5-cytosine rRNA methyltransferase NSUN4 (NSUN4) in Homo sapiens (entries 1 to 183 of 367)

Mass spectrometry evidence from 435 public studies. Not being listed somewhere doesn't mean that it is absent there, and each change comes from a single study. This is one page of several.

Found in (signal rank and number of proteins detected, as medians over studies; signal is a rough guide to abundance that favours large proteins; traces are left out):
- iPSC-derived midbrain progenitor cells  no. 360 of 6700 (1 study)
- cardiac organoids  no. 420 of 6600 (1 study)
- germinal vesicle oocytes  no. 660 of 6000 (1 study)
- blastocyst  no. 710 of 5800 (1 study)
- 143B cells  no. 770 of 4500 (1 study)
- SCC61 cells  no. 790 of 3300 (1 study)
- 2-cell embryo  no. 1200 of 6100 (1 study)
- Flp-In T-REx 293 cells  no. 1500 of 8300 (1 study)
- H460 cells  no. 1600 of 6500 (1 study)
- patient-derived tumoroids  no. 1700 of 6600 (1 study)
- KURAMOCHI cells  no. 1600 of 5100 (1 study)
- proximal tubular epithelial cells  no. 1900 of 6400 (1 study)
- SEM cells  no. 2100 of 8100 (1 study)
- N/TERT-1 keratinocytes  no. 2100 of 6900 (1 study)
- OVSAHO cells  no. 1800 of 5000 (1 study)
- induced hepatocytes  no. 2000 of 5900 (1 study)
- tumor pericytes  no. 2100 of 5600 (1 study)
- LP-1 cells  no. 2600 of 8100 (1 study)
- DAOY cells  no. 2400 of 7000 (1 study)
- IGROV1 cells  no. 2100 of 5200 (1 study)
- giant cell tumor of bone cells  no. 2400 of 7000 (1 study)
- CaOV3 cells  no. 2100 of 5000 (1 study)
- HepG2 cells  no. 2500 of 7200 (15 studies, middle half 2200 to 2800)
- HT-29 cells  no. 2700 of 8300 (4 studies, 980 to 5000)
- NIH:OVCAR-3 cells  no. 2100 of 4900 (1 study)
- KM12SM cells  no. 2500 of 6700 (1 study)
- OV231 cells  no. 2600 of 7200 (1 study)
- mobilized peripheral blood CD34+ cells  no. 2800 of 8300 (1 study)
- Flp-In 293 cells  no. 2700 of 7700 (1 study)
- PSN1 cells  no. 2900 of 8900 (1 study)
- GAMG cells  no. 2500 of 6600 (1 study)
- CD4+ T cells  no. 2700 of 7700 (2 studies, 2100 to 3300)
- KM12C cells  no. 2600 of 6800 (1 study)
- bone marrow plasma cells  no. 2400 of 5900 (1 study)
- JHOC-5 cells  no. 2600 of 6900 (2 studies, 2300 to 2900)
- ES-2 cells  no. 2200 of 4800 (1 study)
- Ramos cells  no. 2600 of 6600 (3 studies, 2500 to 3600)
- MEG-01 cells  no. 2700 of 7300 (2 studies, 1900 to 3600)
- LNCaP cells  no. 2500 of 6100 (6 studies, 1500 to 3300)
- osteosarcoma cells  no. 2700 of 7100 (1 study)
- Huh7 cells (Homo sapiens with Severe acute respiratory syndrome coronavirus 2)  no. 2600 of 5900 (2 studies, 1800 to 3300)
- RPMI-8226 cells  no. 2600 of 6200 (2 studies, 2200 to 3100)
- embryoid bodies  no. 3300 of 9500 (1 study)
- lymphoma cell lines  no. 3200 of 9100 (1 study)
- H441 cells  no. 3000 of 7700 (2 studies)
- SK-MEL-2 cells  no. 2800 of 6600 (1 study)
- Merkel cell carcinoma xenograft tumor (Homo sapiens with Mus musculus)  no. 3600 of 11000 (1 study)
- RH36 cells  no. 2200 of 4300 (1 study)
- Huh7 cells (Homo sapiens with MERS coronavirus)  no. 2900 of 6900 (1 study)
- BLM cells  no. 3000 of 7700 (1 study)
- AML cells  no. 2800 of 6300 (2 studies, 2300 to 3200)
- SK-MEL-28 cells  no. 3600 of 11000 (1 study)
- NCI-H292 cells  no. 2700 of 6000 (1 study)
- SET-2 cells  no. 2700 of 5900 (1 study)
- RD cells  no. 3100 of 7700 (2 studies, 2600 to 3600)
- K562 cells  no. 2900 of 6500 (18 studies, middle half 2400 to 3500)
- THP-1 cells  no. 2800 of 6100 (8 studies, middle half 2200 to 3200)
- pancreatic stroma  no. 2600 of 5300 (1 study)
- prostate tumor orthograft (Homo sapiens with Mus musculus)  no. 1900 of 3000 (1 study)
- MCF-7 cells  no. 3000 of 7200 (13 studies, middle half 2800 to 3500)
- A549-ACE2 cells (Homo sapiens with Severe acute respiratory syndrome coronavirus 2)  no. 2800 of 6300 (1 study)
- H1299 cells  no. 3100 of 7500 (2 studies, 3000 to 3200)
- A549-ACE2 cells  no. 2900 of 6300 (1 study)
- LS180 cells  no. 3800 of 11000 (1 study)
- iPSC-derived astrocytes  no. 3000 of 6900 (2 studies, 1700 to 4300)
- bone marrow mesenchymal stem cells  no. 3100 of 7100 (1 study)
- PEO1 cells  no. 2900 of 6300 (1 study)
- HL-60 cells  no. 2700 of 5500 (4 studies, 1200 to 3600)
- SW480 cells  no. 3200 of 7400 (6 studies, 1900 to 4900)
- MDA-MB-468 cells  no. 3400 of 8800 (2 studies, 3300 to 3500)
- SD-1 cells  no. 2800 of 5700 (1 study)
- imBMEP-A cells  no. 2200 of 3500 (1 study)
- OPM-2 cells  no. 3400 of 8100 (1 study)
- Huh7 cells  no. 3200 of 7400 (9 studies, middle half 2900 to 4200)
- LS1034 cells  no. 3300 of 7900 (1 study)
- SK-OV-3 cells  no. 2600 of 4800 (3 studies, 2000 to 3000)
- KCNR cells  no. 3500 of 8700 (1 study)
- osteoblasts  no. 3200 of 7100 (1 study)
- MCF10A cells  no. 3200 of 7300 (4 studies, 1600 to 5200)
- OVCAR-3 cells  no. 3500 of 8700 (2 studies, 2500 to 4600)
- prostate cancer organoids  no. 3200 of 7100 (1 study)
- leukemic stem/progenitor cells  no. 3400 of 7800 (1 study)
- KYSE-270 cells  no. 3500 of 8300 (1 study)
- RKO cells  no. 3200 of 7100 (4 studies, 2800 to 4200)
- HEL cells  no. 2800 of 5500 (1 study)
- NCI-H660 cells  no. 3700 of 9500 (1 study)
- HCT116 cells  no. 3200 of 6700 (15 studies, middle half 2400 to 3600)
- BE(2)-C cells  no. 3400 of 7400 (1 study)
- K029A cells  no. 3200 of 6600 (1 study)
- HaCaT cells (Homo sapiens with Human alphaherpesvirus 1)  no. 3000 of 5800 (1 study)
- OECM-1 cells  no. 3200 of 6700 (1 study)
- iPSC-derived neurons  no. 3500 of 8100 (3 studies, 3000 to 5600)
- TT cells  no. 3500 of 8100 (1 study)
- GP2d cells  no. 3100 of 6200 (1 study)
- BT-20 cells  no. 3600 of 8100 (1 study)
- 1321N1 cells  no. 4100 of 11000 (1 study)
- HEK293 cells  no. 3400 of 7100 (29 studies, middle half 2900 to 4000)
- QBI-293 cells  no. 3400 of 7000 (1 study)
- NCI-H1975 cells  no. 3600 of 7900 (1 study)
- neural stem cells  no. 3700 of 8400 (2 studies, 3500 to 3900)
- JJN-3 cells  no. 3700 of 8400 (1 study)
- SK-MEL-147 cells  no. 3600 of 8000 (1 study)
- craniopharyngioma  no. 2900 of 5300 (1 study)
- prostate cancer cells  no. 3700 of 8400 (2 studies, 3500 to 3900)
- HT-1080 cells  no. 3700 of 8200 (3 studies, 3500 to 5100)
- AC16 cells  no. 3300 of 6500 (2 studies, 2700 to 3900)
- HEK293 Flp-In cells  no. 3700 of 8400 (1 study)
- T cells  no. 2700 of 4400 (1 study)
- EBC-1 cells  no. 3400 of 7100 (1 study)
- Kasumi-1 cells  no. 3000 of 5200 (2 studies, 2900 to 3000)
- fibroblasts (Homo sapiens with Human betaherpesvirus 5)  no. 3400 of 6900 (1 study)
- A375R cells  no. 3100 of 5600 (1 study)
- SW1463 cells  no. 3900 of 8600 (1 study)
- MM.1S cells  no. 3300 of 6400 (6 studies, 2900 to 3700)
- KM12 cells  no. 3400 of 6700 (1 study)
- MIA PaCa-2 cells  no. 3500 of 6800 (5 studies, 2400 to 4000)
- LX-2 cells  no. 3600 of 7300 (2 studies, 2900 to 4300)
- lung adenocarcinoma cells  no. 3500 of 7100 (2 studies, 2300 to 4800)
- VCaP cells  no. 3300 of 6300 (2 studies, 3000 to 3700)
- A375 cells  no. 3300 of 6100 (9 studies, middle half 3100 to 3800)
- SK-N-BE(2)-C cells  no. 2900 of 4700 (1 study)
- kidney tubular epithelial cells  no. 4100 of 9200 (1 study)
- SH-SY5Y cells  no. 3900 of 8400 (9 studies, middle half 3200 to 4200)
- ovarian clear cell carcinoma cells  no. 3300 of 6100 (1 study)
- Caco-2 cells  no. 3600 of 7100 (2 studies, 2300 to 4900)
- gastric cancer cell lines  no. 3700 of 7500 (1 study)
- PLB-985 cells  no. 3300 of 5900 (1 study)
- NALM-6 cells  no. 3900 of 8100 (1 study)
- Huh7 cells (Homo sapiens with SARS coronavirus)  no. 3400 of 6500 (1 study)
- SUM159PT cells  no. 3300 of 6000 (2 studies, 3000 to 3700)
- ME-1 cells  no. 3300 of 5800 (1 study)
- SIG-M5 cells  no. 3300 of 5800 (1 study)
- HEK293T cells  no. 3600 of 7100 (19 studies, middle half 3000 to 4200)
- acute myeloid leukemia cells  no. 2800 of 4300 (1 study)
- Jurkat cells  no. 3700 of 7100 (10 studies, middle half 3500 to 4300)
- astrocytes  no. 3300 of 5600 (1 study)
- Mast97 cells  no. 4100 of 8700 (1 study)
- rectal cancer  no. 2800 of 4000 (1 study)
- iPSC-derived cardiomyocytes  no. 3500 of 6400 (4 studies, 3100 to 4300)
- BT-549 cells  no. 3800 of 7500 (1 study)
- HEK293T cells (Homo sapiens with Severe acute respiratory syndrome coronavirus 2)  no. 3200 of 5200 (1 study)
- HaCaT cells  no. 4000 of 8400 (3 studies, 3100 to 4400)
- THP-1 macrophages  no. 3300 of 5600 (4 studies, 2500 to 4400)
- MEL202 R625G-DEG cells  no. 3900 of 7900 (1 study)
- HMC3 cells  no. 4000 of 8100 (2 studies, 3700 to 4300)
- SW620 cells  no. 3700 of 6800 (3 studies, 2600 to 4300)
- VL-17A cells  no. 3500 of 6100 (1 study)
- A673 cells  no. 3500 of 6300 (1 study)
- Hs 578T cells  no. 3400 of 5800 (1 study)
- U2OS cells  no. 3800 of 7400 (9 studies, middle half 3700 to 4100)
- SU.86.86 cells  no. 4000 of 7900 (1 study)
- SK-N-SH cells (Homo sapiens with Severe acute respiratory syndrome coronavirus 2)  no. 3000 of 4600 (1 study)
- endothelial colony forming cells  no. 4100 of 8300 (1 study)
- breast tumor  no. 3400 of 5700 (2 studies, 2300 to 4400)
- 1BR3-hTERT cells  no. 3800 of 7400 (1 study)
- transplanted colon organoids  no. 3700 of 6700 (1 study)
- microglia  no. 3800 of 7200 (1 study)
- colon organoids  no. 3900 of 7500 (1 study)
- 22Rv1 cells  no. 3600 of 6300 (4 studies, 910 to 3800)
- skin tumor  no. 3700 of 6500 (1 study)
- A2780 cells  no. 3900 of 7300 (3 studies, 2900 to 4000)
- OCI-AML3 cells  no. 3500 of 6000 (1 study)
- HAP1 cells  no. 4100 of 8100 (4 studies, 3200 to 5200)
- astrocytes (Homo sapiens with Human immunodeficiency virus 1 with Severe acute respiratory syndrome coronavirus 2)  no. 3400 of 5600 (1 study)
- 293T cells (Homo sapiens with Severe acute respiratory syndrome coronavirus 2)  no. 4000 of 7600 (1 study)
- 293T cells  no. 4000 of 7600 (1 study)
- skeletal muscle  no. 3300 of 5100 (1 study)
- Mono-Mac-6 cells  no. 3600 of 6000 (1 study)
- LPS141 cells  no. 3800 of 6600 (1 study)
- SK-N-BE(2) cells (Homo sapiens with Human alphaherpesvirus 3)  no. 3500 of 5600 (1 study)
- MM6 cells  no. 3600 of 5900 (1 study)
- A549 cells  no. 4000 of 7300 (15 studies, middle half 3500 to 4200)
- H4 cells  no. 3300 of 5100 (1 study)
- HEL92.1.7 cells  no. 3600 of 5800 (1 study)
- dermal fibroblasts  no. 3700 of 6100 (2 studies, 3300 to 4000)
- jejunal enterocytes  no. 3700 of 6200 (1 study)
- EOL-1 cells  no. 3600 of 5900 (1 study)
- fibroblasts  no. 4000 of 7200 (2 studies, 3900 to 4100)
- T24 cells  no. 4200 of 7700 (2 studies, 3600 to 4700)
- astrocytes (Homo sapiens with Severe acute respiratory syndrome coronavirus 2)  no. 3500 of 5600 (1 study)
- LNCaP AI cells  no. 3900 of 6700 (1 study)
- Calu-3 cells  no. 4100 of 7400 (2 studies, 4000 to 4200)
- aortic endothelial cells  no. 4400 of 8600 (1 study)